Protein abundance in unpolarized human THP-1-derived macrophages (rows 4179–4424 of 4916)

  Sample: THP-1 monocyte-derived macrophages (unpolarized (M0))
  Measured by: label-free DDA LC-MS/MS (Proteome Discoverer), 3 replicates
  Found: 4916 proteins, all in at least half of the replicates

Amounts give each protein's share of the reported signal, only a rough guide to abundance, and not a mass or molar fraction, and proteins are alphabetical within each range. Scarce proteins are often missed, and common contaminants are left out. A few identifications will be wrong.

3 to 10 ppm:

| gene name | accession |
| --- | --- |
| ACTR3B | Q9P1U1 |
| ALG2 | Q9H553 |
| ARMC1 | Q9NVT9 |
| ARPP19 | P56211 |
| ASCC1 | Q8N9N2 |
| ATXN3 | P54252 |
| BDH1 | Q02338 |
| C11orf68 | Q9H3H3 |
| CANT1 | Q8WVQ1 |
| CCL20 | P78556 |
| CD46 | P15529 |
| CD58 | P19256 |
| CDC26 | Q8NHZ8 |
| CDK12 | Q9NYV4 |
| CRABP2 | P29373 |
| CRNKL1 | Q9BZJ0 |
| DESI1 | Q6ICB0 |
| DMXL2 | Q8TDJ6 |
| DUS1L | Q6P1R4 |
| GALNT7 | Q86SF2 |
| GORASP1 | Q9BQQ3 |
| HIGD1A | Q9Y241 |
| IPO8 | O15397 |
| KAT7 | O95251 |
| LENG8 | Q96PV6 |
| LSM14B | Q9BX40 |
| LYSMD2 | Q8IV50 |
| MAFF | Q9ULX9 |
| MAZ | P56270 |
| MED30 | Q96HR3 |
| MGLL | Q99685 |
| MLKL | Q8NB16 |
| NUDT18 | Q6ZVK8 |
| PEDS1 | A5PLL7 |
| PEX16 | Q9Y5Y5 |
| PIK3AP1 | Q6ZUJ8 |
| PPIC | P45877 |
| PTK2 | Q05397 |
| PXMP2 | Q9NR77 |
| RABGAP1 | Q9Y3P9 |
| RABGEF1 | Q9UJ41 |
| RASAL3 | Q86YV0 |
| RELB | Q01201 |
| RHOT1 | Q8IXI2 |
| RPRD1A | Q96P16 |
| RPUSD2 | Q8IZ73 |
| RSAD2 | Q8WXG1 |
| SCFD2 | Q8WU76 |
| SEC14L2 | O76054 |
| SNRNP27 | Q8WVK2 |
| SNX8 | Q9Y5X2 |
| SPATA13 | Q96N96 |
| STX8 | Q9UNK0 |
| STXBP1 | P61764 |
| SYNRG | Q9UMZ2 |
| TACC2 | O95359 |
| TBC1D24 | Q9ULP9 |
| TIMP3 | P35625 |
| TLE4 | Q04727 |
| TMEM164 | Q5U3C3 |
| TMEM9B | Q9NQ34 |
| TMPPE | Q6ZT21 |
| UBFD1 | O14562 |
| USE1 | Q9NZ43 |
| VMP1 | Q96GC9 |
| WDR45 | Q9Y484 |
| WDR74 | Q6RFH5 |
| YRDC | Q86U90 |
| ZDHHC5 | Q9C0B5 |
| ZFAND5 | O76080 |

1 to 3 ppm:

| gene | accession |
| --- | --- |
| ABHD11 | Q8NFV4 |
| ABTB1 | Q969K4 |
| AGPAT3 | Q9NRZ7 |
| AP3S2 | P59780 |
| ARHGAP25 | P42331 |
| ASAP2 | O43150 |
| ASH2L | Q9UBL3 |
| ATP9A | O75110 |
| AVL9 | Q8NBF6 |
| B3GALT6 | Q96L58 |
| BACC1 | Q8IXM2 |
| BCKDHB | P21953 |
| BCR | P11274 |
| BCS1L | Q9Y276 |
| BPTF | Q12830 |
| C12orf57 | Q99622 |
| C19orf25 | Q9UFG5 |
| C1D | Q13901 |
| C1orf52 | Q8N6N3 |
| C3orf38 | Q5JPI3 |
| C4A | P0C0L4 |
| C8orf33 | Q9H7E9 |
| CALHM6 | Q5R3K3 |
| CCNY | Q8ND76 |
| CDK13 | Q14004 |
| CHEK2 | O96017 |
| CHMP2B | Q9UQN3 |
| CHUK | O15111 |
| CIP2A | Q8TCG1 |
| CLEC3B | P05452 |
| CMSS1 | Q9BQ75 |
| CRYBB1 | P53674 |
| CSF1R | P07333 |
| CUTC | Q9NTM9 |
| CXCL1 | P09341 |
| DDX19B | Q9UMR2 |
| DIP2B | Q9P265 |
| DLX3 | O60479 |
| DUSP12 | Q9UNI6 |
| EDEM1 | Q92611 |
| EHMT1 | Q9H9B1 |
| F8A1 | P23610 |
| FAHD2A | Q96GK7 |
| FAM120B | Q96EK7 |
| FAM32A | Q9Y421 |
| FBXO30 | Q8TB52 |
| FOCAD | Q5VW36 |
| FOXJ3 | Q9UPW0 |
| FRMD4A | Q9P2Q2 |
| FRY | Q5TBA9 |
| FUCA1 | P04066 |
| FUCA2 | Q9BTY2 |
| FUNDC2 | Q9BWH2 |
| FUT4 | P22083 |
| FUT8 | Q9BYC5 |
| GABPB1 | Q06547 |
| GEMIN2 | O14893 |
| GIPC3 | Q8TF64 |
| GNB1L | Q9BYB4 |
| GNPNAT1 | Q96EK6 |
| GOLGA7 | Q7Z5G4 |
| GPT2 | Q8TD30 |
| GTF2H2 | Q13888 |
| HDAC4 | P56524 |
| HECTD1 | Q9ULT8 |
| HERC6 | Q8IVU3 |
| HLA-DRB1 | P01911 |
| HMGN3 | Q15651 |
| IFT27 | Q9BW83 |
| IMP4 | Q96G21 |
| IMPACT | Q9P2X3 |
| IP6K1 | Q92551 |
| ISG20 | Q96AZ6 |
| ISG20L2 | Q9H9L3 |
| KANK2 | Q63ZY3 |
| KCNN4 | O15554 |
| KRAS | P01116 |
| LIMK2 | P53671 |
| LSG1 | Q9H089 |
| LTV1 | Q96GA3 |
| MALT1 | Q9UDY8 |
| MARCHF5 | Q9NX47 |
| MCL1 | Q07820 |
| MED20 | Q9H944 |
| MIOS | Q9NXC5 |
| MITD1 | Q8WV92 |
| MKRN2 | Q9H000 |
| MRPL52 | Q86TS9 |
| MRPS24 | Q96EL2 |
| MRPS34 | P82930 |
| MTX2 | O75431 |
| MYD88 | Q99836 |
| NCOR1 | O75376 |
| NLRP3 | Q96P20 |
| NUDT4 | Q9NZJ9 |
| NXN | Q6DKJ4 |
| OGA | O60502 |
| ORC4 | O43929 |
| OSBPL1A | Q9BXW6 |
| OTUD7B | Q6GQQ9 |
| OVCA2 | Q8WZ82 |
| P3H2 | Q8IVL5 |
| PDPK1 | O15530 |
| PIEZO1 | Q92508 |
| PINLYP | A6NC86 |
| PIP5K1A | Q99755 |
| PIP5K1C | O60331 |
| PLXDC2 | Q6UX71 |
| POGLUT3 | Q7Z4H8 |
| PRKACB | P22694 |
| PSD4 | Q8NDX1 |
| PUM2 | Q8TB72 |
| RAB22A | Q9UL26 |
| RAB2B | Q8WUD1 |
| RAB43 | Q86YS6 |
| RAB6D | Q53S08 |
| RAMAC | Q9BTL3 |
| RASA4B | C9J798 |
| RFXANK | O14593 |
| RGP1 | Q92546 |
| RIOK2 | Q9BVS4 |
| RIOX1 | Q9H6W3 |
| RNF123 | Q5XPI4 |
| RNF214 | Q8ND24 |
| RRAS | P10301 |
| RTN2 | O75298 |
| SBNO1 | A3KN83 |
| SEMG1 | P04279 |
| SEPSECS | Q9HD40 |
| SEPTIN8 | Q92599 |
| SERPINB2 | P05120 |
| SHOX2 | O60902 |
| SLC2A6 | Q9UGQ3 |
| SLC8A1 | P32418 |
| SLC9A1 | P19634 |
| SMARCAD1 | Q9H4L7 |
| SMG8 | Q8ND04 |
| SMG9 | Q9H0W8 |
| SMYD5 | Q6GMV2 |
| SPRYD7 | Q5W111 |
| STK39 | Q9UEW8 |
| STX16 | O14662 |
| SUGP1 | Q8IWZ8 |
| SUZ12 | Q15022 |
| SYNJ1 | O43426 |
| TBP | P20226 |
| TEX10 | Q9NXF1 |
| TGFBRAP1 | Q8WUH2 |
| THBD | P07204 |
| TMA16 | Q96EY4 |
| TMEM120A | Q9BXJ8 |
| TMUB1 | Q9BVT8 |
| TRADD | Q15628 |
| TRAPPC6A | O75865 |
| TRIM13 | O60858 |
| TRMT10A | Q8TBZ6 |
| TRMT5 | Q32P41 |
| TSPAN14 | Q8NG11 |
| TUBB3 | Q13509 |
| USP24 | Q9UPU5 |
| USP48 | Q86UV5 |
| UTP23 | Q9BRU9 |
| VIPAS39 | Q9H9C1 |
| VPS50 | Q96JG6 |
| VSIR | Q9H7M9 |
| WARS2 | Q9UGM6 |
| WDFY3 | Q8IZQ1 |
| WDR55 | Q9H6Y2 |
| WDR7 | Q9Y4E6 |
| ZFP36L2 | P47974 |
| ZHX1 | Q9UKY1 |
| ZNF527 | Q8NB42 |
| ZNF598 | Q86UK7 |
| ZNF787 | Q6DD87 |
| ZNF800 | Q2TB10 |
| ZYG11B | Q9C0D3 |